Rattus norvegicus Gdpd5 – Glycerophosphodiester phosphodiesterase domain containing 5

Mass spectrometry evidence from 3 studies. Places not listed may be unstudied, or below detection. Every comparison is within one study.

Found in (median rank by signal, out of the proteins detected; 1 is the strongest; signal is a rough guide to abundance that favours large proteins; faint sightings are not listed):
* frontal cortex: no. 3100 of 6700 (1 study)

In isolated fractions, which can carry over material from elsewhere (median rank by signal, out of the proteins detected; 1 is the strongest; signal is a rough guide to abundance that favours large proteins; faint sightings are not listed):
* brain, synaptic vesicles: no. 350 of 3200 (1 study)

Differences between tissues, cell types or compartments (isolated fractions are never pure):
* synaptic vesicle fraction vs synaptosome fraction, in Rattus norvegicus brain: quantified only in Synaptic vesicles (n=3)